Ovis aries JEQ12_015735, Caldesmon [A0A836AHX2]

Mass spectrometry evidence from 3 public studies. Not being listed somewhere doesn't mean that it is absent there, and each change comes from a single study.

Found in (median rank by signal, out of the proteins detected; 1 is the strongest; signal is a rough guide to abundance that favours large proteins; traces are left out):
• lymphatic muscle cells; no. 33 of 770 (1 study)
• liver; no. 400 of 4800 (1 study)

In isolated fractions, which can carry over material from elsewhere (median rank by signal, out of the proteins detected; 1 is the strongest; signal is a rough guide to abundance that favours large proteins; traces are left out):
• amniotic epithelial cells, culture medium; no. 190 of 2400 (1 study)
• amniotic epithelial cells, microvesicle-depleted culture medium; no. 350 of 2100 (1 study)